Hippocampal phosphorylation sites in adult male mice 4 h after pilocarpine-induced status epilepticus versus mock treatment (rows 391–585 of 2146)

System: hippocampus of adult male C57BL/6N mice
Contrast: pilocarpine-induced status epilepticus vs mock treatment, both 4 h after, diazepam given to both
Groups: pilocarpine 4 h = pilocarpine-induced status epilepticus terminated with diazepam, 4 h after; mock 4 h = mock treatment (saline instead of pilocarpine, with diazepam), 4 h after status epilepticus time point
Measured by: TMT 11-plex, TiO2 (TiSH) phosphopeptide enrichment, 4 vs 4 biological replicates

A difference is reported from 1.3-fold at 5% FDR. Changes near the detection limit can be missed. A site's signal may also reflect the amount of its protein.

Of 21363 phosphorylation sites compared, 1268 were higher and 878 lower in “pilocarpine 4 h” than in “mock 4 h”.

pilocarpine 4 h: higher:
gene	residue	accession	name	factor	consistent replicates
Matr3	S533	Q8K310	Matrin-3	2.2×	4/4
Cic	S1090	Q924A2	Protein capicua homolog	2.2×	4/4
Usp24	S1923	E9PV45	Ubiquitin carboxyl-terminal hydrolase	2.1×	4/4
Tra2a	S20	Q6PFR5	Transformer-2 protein homolog alpha	2.1×	4/4
Srrm2	S949	Q8BTI8	Serine/arginine repetitive matrix protein 2	2.1×	4/4
Trappc12	T313	Q8K2L8	Trafficking protein particle complex subunit 12	2.1×	4/4
Lcp1	S7	Q61233	Plastin-2	2.1×	4/4
Rpl24	S86	Q8BP67	Large ribosomal subunit protein eL24	2.1×	4/4
Ktn1	S172	Q61595	Kinectin	2.1×	4/4
Camk2g	S36	Q923T9	calcium/calmodulin-dependent protein kinase	2.1×	4/4
Cbx3	S102	P23198	Chromobox protein homolog 3	2.1×	4/4
Rasal1	S194	Q9Z268	RasGAP-activating-like protein 1	2.1×	4/4
Ryr2	S2367	E9Q401	Ryanodine receptor 2	2.1×	4/4
Cenpv	T4	Q9CXS4	Centromere protein V	2.1×	4/4
Kalrn	S1206	A2CG49	Kalirin	2.1×	4/4
Rps15	T136	P62843	Small ribosomal subunit protein uS19	2.1×	4/4
St13	T55	Q99L47	Hsc70-interacting protein	2.1×	4/4
Ncl	S483	P09405	Nucleolin	2.1×	4/4
Fosl2	S320	P47930	Fos-related antigen 2	2.1×	4/4
Champ1	S421	Q8K327	Chromosome alignment-maintaining phosphoprotein 1	2.1×	4/4
Dync1h1	S4368	Q9JHU4	Cytoplasmic dynein 1 heavy chain 1	2.1×	4/4
Pcdh8	S880	Q7TSK3	Protocadherin-8	2.1×	4/4
Dync1i2	T154	O88487	Cytoplasmic dynein 1 intermediate chain 2	2.1×	4/4
Tnks1bp1	S783	P58871	182 kDa tankyrase-1-binding protein	2.1×	4/4
Nos1	S194	Q9Z0J4	Nitric oxide synthase, brain	2.1×	4/4
Nes	S894	Q6P5H2	Nestin	2.1×	4/4
Prdm8	S242	Q8BZ97	PR domain zinc finger protein 8	2.1×	4/4
Rasgrf1	S199	P27671	Ras-specific guanine nucleotide-releasing factor 1	2.1×	4/4
Cyld	S129	Z4YJJ5	Ubiquitin carboxyl-terminal hydrolase CYLD	2.1×	4/4
Phf2	S893	Q9WTU0	Lysine-specific demethylase PHF2	2.1×	4/4
Akap9	S3694	Q70FJ1	A-kinase anchor protein 9	2.1×	4/4
Bclaf1	S183	Q8K019	Bcl-2-associated transcription factor 1	2.1×	4/4
Ahctf1	S1507	Q8CJF7	Protein ELYS	2.1×	4/4
Bmi1	S318	P25916	Polycomb complex protein BMI-1	2.1×	4/4
Srsf12	S141	Q8C8K3	Serine/arginine-rich splicing factor 12	2.1×	4/4
Tmx4	S304	Q8C0L0	Thioredoxin-related transmembrane protein 4	2.1×	4/4
Zfp36	S52	P22893	Tristetraprolin	2.1×	4/4
Cd2ap	S232	Q9JLQ0	CD2-associated protein	2.1×	4/4
Ranbp3	S150	Q9CT10	Ran-binding protein 3	2×	4/4
Pxn	S83	Q8VI36	Paxillin	2×	4/4
Hnrnpa2b1	S189	O88569	Heterogeneous nuclear ribonucleoproteins A2/B1	2×	4/4
Zc3h14	S309	Q8BJ05	Zinc finger CCCH domain-containing protein 14	2×	4/4
Ccdc50	S294	Q810U5	Coiled-coil domain-containing protein 50	2×	4/4
Phf2	S622	Q9WTU0	Lysine-specific demethylase PHF2	2×	4/4
Nes	S731	Q6P5H2	Nestin	2×	4/4
Ahnak	S4890	E9Q616	AHNAK nucleoprotein	2×	4/4
Ncl	S561	P09405	Nucleolin	2×	4/4
Znf609	S413	Q8BZ47	Zinc finger protein 609	2×	4/4
Map1a	S1177	Q9QYR6	Microtubule-associated protein 1A	2×	4/4
Hspb1	S15	P14602	Heat shock protein beta-1	2×	4/4
Ints1	S1320	Q6P4S8	Integrator complex subunit 1	2×	4/4
Polr3c	T210	Q9D483	DNA-directed RNA polymerase III subunit RPC3	2×	4/4
Klhdc7a	S125	A2APT9	Kelch domain-containing protein 7A	2×	4/4
Tasor	T905	Q69ZR9	Protein TASOR	2×	4/4
Whsc1l1	S595	D3Z197	Histone-lysine N-methyltransferase	2×	4/4
Camlg	S173	P49070	Guided entry of tail-anchored proteins factor CAMLG	2×	4/4
Clcc1	S433	Q99LI2	Chloride channel CLIC-like protein 1	2×	4/4
Amfr	S542	Q9R049	E3 ubiquitin-protein ligase AMFR	2×	4/4
Srsf12	S139	Q8C8K3	Serine/arginine-rich splicing factor 12	2×	4/4
Ddx17	S520	Q501J6	Probable ATP-dependent RNA helicase DDX17	2×	4/4
Gm17087	S28	V9GXQ2		2×	4/4
Ubr4	S362	A2AN08	E3 ubiquitin-protein ligase UBR4	2×	4/4
Gbf1	S314	Q6DFZ1	Golgi-specific brefeldin A-resistance guanine nucleotide exchange factor 1	2×	4/4
Arhgef2	S646	Q60875	Rho guanine nucleotide exchange factor 2	2×	4/4
Trrap	S1253	Q80YV3	Transformation/transcription domain-associated protein	2×	4/4
Map1a	S2167	Q9QYR6	Microtubule-associated protein 1A	2×	4/4
Kdm2b	S768	Q6P1G2	Lysine-specific demethylase 2B	2×	4/4
Rps6	S244	P62754	Small ribosomal subunit protein eS6	2×	4/4
Cnp	T200	P16330	2',3'-cyclic-nucleotide 3'-phosphodiesterase	2×	4/4
Cald1	S495	E9QA15	Caldesmon 1	2×	4/4
Begain	S357	Q68EF6	Brain-enriched guanylate kinase-associated protein	2×	4/4
Atxn1	S62	P54254	Ataxin-1	2×	4/4
Znf318	S557	Q99PP2	Zinc finger protein 318	2×	4/4
Map2	S472	P20357	Microtubule-associated protein 2	2×	4/4
Prex2	S1074	Q3LAC4	Phosphatidylinositol 3,4,5-trisphosphate-dependent Rac exchanger 2 protein	1.9×	4/4
Nup35	S258	Q8R4R6	Nucleoporin NUP35	1.9×	4/4
Eif3h	S34	Q91WK2	Eukaryotic translation initiation factor 3 subunit H	1.9×	4/4
Limch1	S303	Q3UH68	LIM and calponin homology domains-containing protein 1	1.9×	4/4
Hnrnpa0	S84	Q9CX86	Heterogeneous nuclear ribonucleoprotein A0	1.9×	4/4
Slc16a2	S538	O70324	Monocarboxylate transporter 8	1.9×	4/4
Atxn10	S352	P28658	Ataxin-10	1.9×	4/4
Dlgap3	T786	Q6PFD5	Disks large-associated protein 3	1.9×	4/4
Arid5a	S24	Q3U108	AT-rich interactive domain-containing protein 5A	1.9×	4/4
Srrm2	S946	Q8BTI8	Serine/arginine repetitive matrix protein 2	1.9×	4/4
Hmbox1	S170	Q8BJA3	Homeobox-containing protein 1	1.9×	4/4
Agap2	S821	Q3UHD9	Arf-GAP with GTPase, ANK repeat and PH domain-containing protein 2	1.9×	4/4
Gnao1	S29	P18872	Guanine nucleotide-binding protein G(o) subunit alpha	1.9×	4/4
Psd	S899	Q5DTT2	PH and SEC7 domain-containing protein 1	1.9×	4/4
Lmna	S407	P48678	Prelamin-A/C	1.9×	4/4
Pym1	S138	Q8CHP5	Partner of Y14 and mago	1.9×	4/4
Carmil1	S1289	Q6EDY6	F-actin-uncapping protein LRRC16A	1.9×	4/4
Acsbg1	S38	Q99PU5	Long-chain-fatty-acid--CoA ligase ACSBG1	1.9×	4/4
Epb41l2	S15	O70318	Band 4.1-like protein 2	1.9×	4/4
Rock2	S442	P70336	Rho-associated protein kinase	1.9×	4/4
Marcks	T181	P26645	Myristoylated alanine-rich C-kinase substrate	1.9×	4/4
Hnrnph1	S104	O35737	Heterogeneous nuclear ribonucleoprotein H	1.9×	4/4
Ncor2	S550	Q9WU42	Nuclear receptor corepressor 2	1.9×	4/4
Cacng8	S284	Q8VHW2	Voltage-dependent calcium channel gamma-8 subunit	1.9×	4/4

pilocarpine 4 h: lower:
gene	site	accession	protein name	factor	consistent replicates
Eef2	T57	P58252	Elongation factor 2	1.6×	4/4
Agap2	S54	Q3UHD9	Arf-GAP with GTPase, ANK repeat and PH domain-containing protein 2	1.6×	4/4
Ppp1r21	S101	Q3TDD9	Protein phosphatase 1 regulatory subunit 21	1.6×	4/4
Setd3	S12	Q91WC0	Actin-histidine N-methyltransferase	1.6×	4/4
Fry	T2377	E9Q8I9	Protein furry homolog	1.6×	4/4
Cdk13	S209	Q69ZA1	Cyclin-dependent kinase 13	1.6×	4/4
Itpka	S185	Q8R071	Inositol-trisphosphate 3-kinase A	1.6×	4/4
Cep170	S717	Q6A065	Centrosomal protein of 170 kDa	1.6×	4/4
Adgrl2	S1153	Q8JZZ7	Adhesion G protein-coupled receptor L2	1.6×	4/4
Sptbn2	S2176	Q68FG2	Spectrin beta chain	1.6×	4/4
Add3	S683	Q9QYB5	Gamma-adducin	1.6×	4/4
Hsf1	S136	P38532	Heat shock factor protein 1	1.6×	4/4
Nalcn	S803	Q8BXR5	Sodium leak channel non-selective protein	1.6×	4/4
Mtcl1	S748	Q3UHU5	Microtubule cross-linking factor 1	1.6×	4/4
Ank2	S1865	Q8C8R3	Ankyrin-2	1.6×	4/4
Cxxc1	S100	Q9CWW7	CXXC-type zinc finger protein 1	1.6×	4/4
Cnksr2	T339	Q80YA9	Connector enhancer of kinase suppressor of ras 2	1.6×	4/4
Dock9	S1195	Q8BIK4	Dedicator of cytokinesis protein 9	1.6×	4/4
Cog1	S964	Q9Z160	Conserved oligomeric Golgi complex subunit 1	1.6×	4/4
Atxn1	S382	P54254	Ataxin-1	1.6×	4/4
Chga	S282	P26339	Chromogranin-A	1.6×	4/4
Nos1	S140	Q9Z0J4	Nitric oxide synthase, brain	1.6×	4/4
Camsap2	T429	Q8C1B1	Calmodulin-regulated spectrin-associated protein 2	1.6×	4/4
Habp4	S206	Q9JKS5	Intracellular hyaluronan-binding protein 4	1.6×	4/4
Thrap3	T561	Q569Z6	Thyroid hormone receptor-associated protein 3	1.6×	4/4
Bclaf1	S412	Q8K019	Bcl-2-associated transcription factor 1	1.6×	4/4
Atl1	S15	Q8BH66	Atlastin-1	1.6×	4/4
Kiaa1671	S173	Q8BRV5	Uncharacterized protein KIAA1671	1.6×	4/4
Ahdc1	S500	Q6PAL7	Transcription factor Gibbin	1.6×	4/4
Ppm1e	S393	Q80TL0	Protein phosphatase 1E	1.6×	4/4
Cic	T1342	Q924A2	Protein capicua homolog	1.6×	4/4
Prkcg	T514	P63318	Protein kinase C gamma type	1.6×	4/4
Bclaf1	S759	Q8K019	Bcl-2-associated transcription factor 1	1.6×	4/4
Map2	S1743	P20357	Microtubule-associated protein 2	1.6×	4/4
Atg2a	S1433	Q6P4T0	Autophagy-related protein 2 homolog A	1.6×	4/4
Mtcl3	S764	Q6NZL0	Microtubule cross-linking factor 3	1.6×	4/4
Thrap3	S211	Q569Z6	Thyroid hormone receptor-associated protein 3	1.6×	4/4
Ankrd34a	S486	B2RW11	Ankyrin repeat domain 34A	1.6×	4/4
Slk	T183	O54988	STE20-like serine/threonine-protein kinase	1.6×	4/4
Thrap3	S556	Q569Z6	Thyroid hormone receptor-associated protein 3	1.6×	4/4
Kctd16	S362	Q5DTY9	BTB/POZ domain-containing protein KCTD16	1.6×	4/4
Eif4g1	S1096	Q6NZJ6	Eukaryotic translation initiation factor 4 gamma 1	1.6×	4/4
Sparcl1	S163	P70663	SPARC-like protein 1	1.6×	4/4
Htatsf1	S408	Q8BGC0	17S U2 SnRNP complex component HTATSF1	1.6×	4/4
Kcnh7	S939	Q9ER47	Voltage-gated inwardly rectifying potassium channel KCNH7	1.6×	4/4
Cracdl	S712	E9Q3M9	Capping protein inhibiting regulator of actin like	1.6×	4/4
Fez1	S298	Q8K0X8	Fasciculation and elongation protein zeta-1	1.6×	4/4
Cep170	S404	Q6A065	Centrosomal protein of 170 kDa	1.6×	4/4
Znf326	T375	O88291	DBIRD complex subunit ZNF326	1.6×	4/4
1700037H04Rik	S26	H7BXB9	UPF0687 protein C20orf27 homolog	1.6×	4/4
Tmem245	S329	B1AZA5	Transmembrane protein 245	1.6×	4/4
Tpd52l1	S149	O54818	Tumor protein D53	1.6×	4/4
Cnksr2	S335	Q80YA9	Connector enhancer of kinase suppressor of ras 2	1.6×	4/4
Elfn2	S671	Q68FM6	Protein phosphatase 1 regulatory subunit 29	1.6×	4/4
Rictor	S1387	Q6QI06	Rapamycin-insensitive companion of mTOR	1.6×	4/4
Ndrg1	S360	Q62433	Protein NDRG1	1.6×	4/4
Map1a	T2629	Q9QYR6	Microtubule-associated protein 1A	1.6×	4/4
Cnr1	T314	P47746	Cannabinoid receptor 1	1.6×	4/4
Eif4g1	S1149	Q6NZJ6	Eukaryotic translation initiation factor 4 gamma 1	1.6×	4/4
Ptprz1	S1457	B9EKR1	Receptor-type tyrosine-protein phosphatase zeta	1.5×	4/4
Exoc7	T260	O35250	Exocyst complex component 7	1.5×	4/4
Slc12a5	S49	Q91V14	Solute carrier family 12 member 5	1.5×	4/4
Prrc2a	S1431	Q7TSC1	Protein PRRC2A	1.5×	4/4
Nmt1	S44	O70310	Glycylpeptide N-tetradecanoyltransferase 1	1.5×	4/4
Dgkg	T87	Q91WG7	Diacylglycerol kinase gamma	1.5×	4/4
Cacnb1	S62	Q8R3Z5	Voltage-dependent L-type calcium channel subunit beta-1	1.5×	4/4
Zfyve9	S474	A2A8R0	Zinc finger FYVE domain-containing protein	1.5×	4/4
Hycc2	S398	Q8C729	Hyccin 2	1.5×	4/4
Ttc33	S19	Q9D6K7	Tetratricopeptide repeat protein 33	1.5×	4/4
Ank2	S1562	Q8C8R3	Ankyrin-2	1.5×	4/4
Arfgap3	S231	Q9D8S3	ADP-ribosylation factor GTPase-activating protein 3	1.5×	4/4
Nol4l	S354	Q6DIB4	Nucleolar protein 4-like	1.5×	4/4
Acin1	S825	Q9JIX8	Apoptotic chromatin condensation inducer in the nucleus	1.5×	4/4
Epha4	S887	Q03137	Ephrin type-A receptor 4	1.5×	4/4
Syngap1	S735	F6SEU4	Ras/Rap GTPase-activating protein SynGAP	1.5×	4/4
Rusc2	S1289	Q80U22	Iporin	1.5×	4/4
Bod1l	S1227	E9Q6J5	Biorientation of chromosomes in cell division protein 1-like 1	1.5×	4/4
Dagla	S1032	Q6WQJ1	Diacylglycerol lipase-alpha	1.5×	4/4
Eef1d	T147	P57776	Elongation factor 1-delta	1.5×	4/4
Nhsl2	S499	B1AXH1	NHS-like protein 2	1.5×	4/4
Camkv	T438	Q3UHL1	CaM kinase-like vesicle-associated protein	1.5×	4/4
Tanc2	S1564	A2A690	Protein TANC2	1.5×	4/4
Twf1	S167	Q91YR1	Twinfilin-1	1.5×	4/4
Wfs1	S237	P56695	Wolframin	1.5×	4/4
Cacng8	S237	Q8VHW2	Voltage-dependent calcium channel gamma-8 subunit	1.5×	4/4
Acin1	S828	Q9JIX8	Apoptotic chromatin condensation inducer in the nucleus	1.5×	4/4
Cacna1e	S948	Q61290	Voltage-dependent R-type calcium channel subunit alpha-1E	1.5×	4/4
Frmpd3	S562	A0A140LIW3	FERM and PDZ domain containing 3	1.5×	4/4
Lppr4	S617	A0A0G2JGY9	Lipid phosphate phosphatase-related protein type 4	1.5×	4/4
Gprin3	T326	Q8BWS5	G protein-regulated inducer of neurite outgrowth 3	1.5×	4/4
Gprin3	S323	Q8BWS5	G protein-regulated inducer of neurite outgrowth 3	1.5×	4/4
Plch2	S708	A2AP18	1-phosphatidylinositol 4,5-bisphosphate phosphodiesterase eta-2	1.5×	4/4
Wfs1	S32	P56695	Wolframin	1.5×	4/4
Srrm2	S725	Q8BTI8	Serine/arginine repetitive matrix protein 2	1.5×	4/4
Dlgap3	S641	Q6PFD5	Disks large-associated protein 3	1.5×	4/4
Gpr183	S339	Q3U6B2	G-protein coupled receptor 183	1.5×	4/4
Gabbr2	T754	Q80T41	Gamma-aminobutyric acid type B receptor subunit 2	1.5×	4/4